Mus musculus Dimethyladenosine transferase (Dimt1)

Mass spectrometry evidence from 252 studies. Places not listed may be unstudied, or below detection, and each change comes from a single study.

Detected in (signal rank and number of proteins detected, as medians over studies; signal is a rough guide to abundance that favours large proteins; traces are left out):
MIN6 cells; #510 of 8300 (1 study)
B16-F10 cells; #1200 of 7400 (1 study)
RAW264.7 cells (Mus musculus with Streptococcus suis); #840 of 2800 (1 study)
CLU177 cells; #1200 of 4100 (1 study)
Neuro-2a cells; #1300 of 5200 (4 studies, 1200 to 1500)
T-cell blasts; #1200 of 4100 (1 study)
gastruloids; #1400 of 5000 (1 study)
LM3 cells; #1500 of 5800 (1 study)
LLC cells; #1400 of 5500 (1 study)
Hepa 1-6 cells; #1500 of 6100 (2 studies, 1300 to 1800)
pluripotent stem cells; #1700 of 7000 (1 study)
embryo; #1600 of 5700 (1 study)
embryonic stem cells; #1500 of 4900 (26 studies, middle half 1100 to 1600)
hematopoietic progenitor cells; #1700 of 6600 (1 study)
neuroblastoma tumor; #1900 of 8200 (2 studies, 1500 to 2400)
BMA3.1A7 cells; #1600 of 5500 (1 study)
lung adenocarcinoma cells; #1600 of 5500 (1 study)
spinal cord neural stem cells; #1600 of 5400 (1 study)
cytotoxic T cells; #1800 of 6600 (5 studies, 1700 to 2000)
activated B cells; #2000 of 7800 (2 studies, 1500 to 2400)
spermatocytes; #1900 of 7000 (1 study)
CD8+ T cells; #1900 of 6600 (13 studies, middle half 1400 to 2200)
CGR8 cells; #1800 of 6000 (1 study)
GT1-7 cells; #1500 of 4200 (1 study)
head; #1800 of 5800 (1 study)
immortalized macrophages; #1800 of 4900 (1 study)
spleen B cells; #2000 of 5900 (2 studies)
anterior presomitic mesoderm; #2300 of 7500 (1 study)
neural stem cells; #2100 of 6000 (2 studies, 1700 to 2500)
marginal zone B cells; #1900 of 4900 (1 study)
splenic marginal zone B cells; #1900 of 4900 (1 study)
BV-2 cells; #2200 of 6200 (3 studies, 1600 to 2200)
somites; #2400 of 7500 (1 study)
neocortex; #2000 of 5100 (1 study)
CT26 cells; #1300 of 2100 (1 study)
small cell lung cancer cells; #2100 of 5700 (1 study)
B cells; #2200 of 6000 (3 studies, 2100 to 3800)
muscle satellite cells; #1500 of 2700 (1 study)
Ba/F3 cells; #2100 of 5300 (2 studies, 1900 to 2200)
retinal progenitor cells; #2000 of 4700 (1 study)
lymph node T cells; #2400 of 7000 (1 study)
cancer-associated fibroblasts; #2200 of 5500 (1 study)
Y1 cells; #1700 of 3400 (1 study)
posterior presomitic mesoderm; #2600 of 7400 (1 study)
Pfa1 cells; #1900 of 4100 (1 study)
hepatoma cells; #2800 of 8600 (1 study)
ML-1 cells; #2600 of 7000 (1 study)
Pfa1 embryonic fibroblasts; #1600 of 2800 (1 study)
fibroblasts; #2500 of 6400 (2 studies, 2100 to 2900)
CD4+ T cells; #2600 of 7100 (7 studies, 1700 to 2900)
blood progenitor cells; #2800 of 8300 (1 study)
MutuDC cells; #2500 of 6400 (1 study)
activated CD4+ T cells; #2200 of 4600 (2 studies)
embryonic fibroblasts; #2500 of 6400 (18 studies, middle half 2000 to 3000)
kidney medullary cells; #2100 of 4200 (1 study)
N9 microglia; #2500 of 6300 (1 study)
E0771 cells; #2500 of 6000 (1 study)
spermatogonia; #2500 of 5900 (2 studies, 2200 to 2700)
J774A.1 cells; #2500 of 5900 (1 study)
RAW264.7 cells; #2400 of 5300 (3 studies, 370 to 2800)
microglia; #2700 of 6600 (4 studies, 970 to 4300)
naive CD8+ T cells; #2200 of 4700 (2 studies, 2100 to 2400)
immortalized bone marrow-derived macrophages; #2300 of 5100 (3 studies, 2000 to 2700)
naive CD4+ T cells; #2100 of 3800 (3 studies, 2100 to 3200)
mIMCD-3 cells; #2400 of 5100 (2 studies, 2000 to 2800)
T cells; #2700 of 6100 (3 studies, 2000 to 2800)
γδT17 cells; #2700 of 6100 (1 study)
NSC-34 cells; #2800 of 6300 (1 study)
thymus; #3100 of 7900 (2 studies, 2700 to 3500)
preCFU-E bone marrow progenitors; #2300 of 4400 (1 study)
natural killer cells; #2400 of 4600 (2 studies, 2100 to 2700)
pre-B cells; #2000 of 3100 (1 study)
primary myoblasts; #2300 of 4100 (1 study)
IMG microglial cells; #3200 of 7700 (2 studies, 2900 to 3400)
Th17 cells; #2400 of 4600 (2 studies, 1700 to 3100)
Th2 cells; #3100 of 7200 (2 studies, 1800 to 4400)
muscle stem cells; #2800 of 5900 (2 studies, 2600 to 3000)
colon epithelial cells; #2900 of 6200 (2 studies, 1700 to 4200)
peritoneal exudate cells; #2600 of 4700 (1 study)
NIH-3T3 cells; #2700 of 5300 (6 studies, 2400 to 3400)
MEF cells; #2700 of 5100 (1 study)
tenocytes; #3000 of 6200 (1 study)
glomeruli; #3800 of 9700 (1 study)
B16 cells; #2900 of 5600 (1 study)
induced regulatory T cells; #2400 of 3800 (1 study)
embryo head; #3500 of 7400 (1 study)
lung tumor; #2700 of 4400 (1 study)
hepatocytes; #3500 of 7100 (2 studies, 3200 to 3700)
colon epithelium (Mus musculus with Citrobacter rodentium); #3300 of 6300 (1 study)
intestinal organoids; #3000 of 5300 (2 studies, 2800 to 3300)
bone marrow pro/pre-B cells; #2700 of 4200 (1 study)
Hoxb8 progenitor cells; #2900 of 4800 (1 study)
C2C12 cells; #3500 of 7200 (1 study)
preMegE bone marrow progenitors; #2700 of 4200 (1 study)
C2C12 myotubes; #3100 of 5300 (2 studies, 2500 to 3700)
pancreatic cancer organoids; #3100 of 5100 (1 study)
splenic red pulp macrophages; #3500 of 6400 (1 study)
retina; #3800 of 7300 (3 studies, 3300 to 4300)
pancreas; #3800 of 7400 (2 studies, 2800 to 4800)
ovary; #3700 of 6900 (2 studies, 3600 to 3700)
spinal cord macrophages; #4100 of 8400 (1 study)
spleen; #4000 of 8300 (5 studies, 2600 to 5700)
embryonic cerebral cortex; #3500 of 6200 (2 studies)
macrophages; #3400 of 5500 (2 studies, 3200 to 3600)
MH22a cells; #3700 of 6300 (1 study)
kidney glomerulus; #4300 of 8800 (1 study)
peritoneal mast cells; #3200 of 4700 (1 study)
bEnd.3 cells; #3500 of 5600 (1 study)
peritoneal macrophages; #3900 of 6800 (1 study)
spinal cord stem cell cultures; #3300 of 4900 (1 study)
AML cells; #3600 of 5600 (1 study)
colon; #4700 of 9400 (2 studies, 3400 to 6000)
lung; #4000 of 6700 (4 studies, 2000 to 5200)
neural retina; #3900 of 6200 (2 studies, 3500 to 4200)
pancreatic cancer cells; #4200 of 7100 (1 study)
bone marrow-derived macrophages; #4200 of 7000 (4 studies, 3300 to 4900)
testis; #4700 of 8900 (2 studies, 3200 to 6300)
pancreatic islets; #4600 of 8500 (2 studies, 4200 to 5100)
round spermatids; #4300 of 7000 (1 study)
brain endothelial cells; #4400 of 7200 (1 study)
cardiac outflow tract; #4100 of 6200 (1 study)
cultured microglia; #4400 of 7000 (1 study)
cerebellum; #4200 of 6300 (2 studies, 4200 to 4300)
small intestine; #4500 of 6900 (1 study)
liver; #5100 of 8600 (7 studies, 3200 to 5700)
cortical neurons; #4700 of 7000 (2 studies, 3700 to 5700)
forebrain; #4900 of 7600 (1 study)
primary neurons; #5700 of 9200 (1 study)
kidney; #5400 of 8200 (3 studies, 2800 to 5900)
brain; #6200 of 9700 (2 studies, 5700 to 6700)

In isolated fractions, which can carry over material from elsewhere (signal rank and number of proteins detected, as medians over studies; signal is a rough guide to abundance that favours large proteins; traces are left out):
embryonic stem cells, acid-extracted histones; #270 of 1200 (1 study)
embryonic stem cells, chromatin; #650 of 3500 (5 studies, 360 to 940)
pluripotent stem cells, chromatin; #850 of 5600 (1 study)
epiblast stem cells, chromatin; #740 of 4000 (1 study)
C2C12 cells, nucleus; #970 of 5800 (1 study)
embryonic stem cells, nucleus; #860 of 4200 (3 studies, 650 to 1200)
early differentiated embryonic stem cells, chromatin; #870 of 4200 (1 study)
embryonic stem cells, mitotic chromosomes; #850 of 3100 (1 study)
embryonic stem cells, nuclear extract; #1100 of 3800 (1 study)

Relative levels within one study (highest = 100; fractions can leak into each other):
blastocyst 100, MII oocytes 86, morula 74, 8-cell embryo 49, down to late 2-cell embryo 15
BV-2 cells 100, microglia 95, cultured microglia 20

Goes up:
8-cell embryo vs 4-cell embryo, in mouse oocytes and preimplantation embryos: 2.1× (n=3)
LPS + IL-4 stimulation vs naive, in primary B cells from mouse lymph nodes, activated in culture: 1.7× (n=3)
anti-IgM + anti-CD40 (40 h) vs naive, in B cells purified from lymph nodes of adult C57BL/6 mice: 1.5× (n=3)
anti-IgM + anti-CD40 + IL-4 (40 h) vs naive, in B cells purified from lymph nodes of adult C57BL/6 mice: 1.5× (n=3)
CD3/CD28 activation for 24 h vs non-stimulated, empty vector, in primary CD4+ T cells from mice transduced with an empty vector: 1.9× (n=4)
CD3/CD28 activation for 48 h vs non-stimulated, empty vector, in primary CD4+ T cells from mice transduced with an empty vector: 2.1× (n=4)
day 3 vs day 0 of reprogramming, CYLD-deficient, in mouse embryonic fibroblasts and early iPSC colonies during reprogramming with Yamanaka factors: 1.7× (n=3)
72 h of epiblast-like cell induction vs untreated, in mouse embryonic stem cells (E14TG2a) differentiated towards epiblast-like cells: 1.6× (n=4)
serum/LIF steady state vs 2iL ground state, in mouse E14Tg2a embryonic stem cells: 1.5× (n=3)
epiblast-like stem cells (72 h) vs 2iL ground state, in mouse E14Tg2a embryonic stem cells: 1.5× (n=3)
LPS (24 h) vs untreated, in MARCKS knockout cells, in immortalized mouse macrophages with CRISPR MARCKS knockout: 1.5× (n=3)
wild-type Citrobacter rodentium infection vs uninfected, in intestinal epithelial cells isolated from the colon of mice: 1.5× (n=2)
ischemia-reperfusion injury vs sham, both on control diet, in kidney of male mice: 1.6× (n=3)
late 2-cell embryo vs late 1-cell embryo, in mouse oocytes and preimplantation embryos: quantified only in late 2-cell (n=3)
liver-specific Lonp1 knockout vs wild type, in liver of mice: 2.5× (n=3)
cycloheximide vs control, in mouse NIH/3T3 fibroblasts: 1.7× (n=4)
round spermatids vs late diplotene spermatocytes, in sorted male germ cells from mouse testis: 3.3× (n=3)

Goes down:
Compound 27 Elovl1 inhibitor (5 days) vs vehicle, in cytoplasmic fraction of bone marrow cells from INR leukemic mice co-cultured with bone marrow endothelial cells: 2× (n=3)
C. rodentium-attached vs non-attached cells, wild-type infection at 6 dpi, in EpCAM+ colonic epithelial cells sorted from distal colon of C57BL/6 mice: 2.4× (n=3)
C. rodentium-attached vs non-attached cells, CRM12 infection at 6 dpi, in EpCAM+ colonic epithelial cells sorted from distal colon of C57BL/6 mice: 1.6× (n=3)
oxaliplatin (50 uM, 48 h) vs vehicle, in cultured dorsal root ganglion explants of adult wild-type mice: 1.6× (n=4)
mTOR inhibitor (48 h) vs untreated, in mouse E14 embryonic stem cells: 1.6× (n=3)
Pam3CSK4 priming then transfected lipid IVa vs untreated, in immortalized bone-marrow-derived macrophages from mice: 2.2× (n=3)
differentiated enterocyte-like state (Wnt inhibition with IWP-2) vs crypt-like state (Wnt stimulation with CHIR99021), in mini-gut organoids grown from mouse Lgr5+ intestinal stem cells in Matrigel: 2.6× (n=3)
differentiated (Wnt inhibition, IWP-2) vs crypt-like (Wnt stimulation, CHIR99021), in mini-gut organoids grown in Matrigel from mouse Lgr5+ intestinal stem cells: 2.8× (n=3)
Neisseria OMVs (50 µg/mL, 24 h) vs PBS, in mouse macrophages in culture: 1.7× (n=3)
LPS (100 ng/ml, 24 h) vs untrained, in macrophages differentiated in culture from mouse Hoxb8 progenitors with M-CSF: 2.4× (n=4)
poly(I:C) (10 µg/ml, 24 h) vs untrained, in macrophages differentiated in culture from mouse Hoxb8 progenitors with M-CSF: 2.9× (n=4)
IL-4 and IL-33 vs untreated, in cultured primary mouse mast cells: 1.8× (n=4)
IgE, IL-4 and IL-33 vs untreated, in cultured primary mouse mast cells: 2.3× (n=4)
tirapazamine-resistant subline (kept in 5 µM tirapazamine) vs parental line, in mouse MH22a hepatoma cells: 1.4× (n=3)
E17 vs E15.5, in polysome fraction from neocortex of CD-1 mice: 1.7× (n=3)
postnatal day 5 vs day 2, in oocytes isolated from mouse ovaries: quantified only in P2 (n=6)
beta-cell Vps41 knockout vs floxed control, in pancreatic islets of female mice: 1.9× (n=3)
early pachytene vs zygotene spermatocytes, in sorted male germ cells from mouse testis: 1.7× (n=3)
early diplotene vs late pachytene spermatocytes, in sorted male germ cells from mouse testis: 2.7× (n=3)

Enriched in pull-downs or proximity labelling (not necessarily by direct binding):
FUS pull-down vs control pull-down, in affinity pull-downs from cultured mouse cells: 6× (n=4)
Klf2 pull-down vs control pull-down, in nuclear extracts of mouse embryonic stem cells incubated with beads: 2.1× (n=2, technical repeats)
EU-labelled vs no-EU control, 0 h of NANOG degradation, in EU-RNA click-chemistry pull-downs from mouse embryonic stem cells: quantified only in EU 0 h (n=3)
EU-labelled vs no-EU control, 6 h of NANOG degradation, in EU-RNA click-chemistry pull-downs from mouse embryonic stem cells: 3× (n=3)
PROX1 pull-down vs control IgG, in anti-PROX1 and control IgG chromatin pull-downs from crosslinked nuclear extracts of liver of adult C57BL/6N mice: 2.1× (n=4)
Biotin-pd7SK pull-down vs scrambled Biotin-scr control, in streptavidin pull-downs with biotinylated RNA oligonucleotides from lysate of mouse NSC-34 cells: 7.4× (n=3)

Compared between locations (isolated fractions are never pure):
kidney vs liver, ZT7, in Mus musculus nuclear extract: 2.7× lower (n=3)
TIS vs parental cell lysate, in Mus musculus T-cell blasts: 2.9× lower (n=3)
exosomes vs parental cell lysate, in Mus musculus T-cell blasts: 2.6× lower (n=3)

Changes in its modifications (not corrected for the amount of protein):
S292 phosphorylation (Q9D0D4): HBSS starvation (1 h) vs fed DMEM, in ULK1-re-expressing cells, in ULK1/ULK2 double knockout mouse embryonic fibroblasts: 1.5× lower (n=5)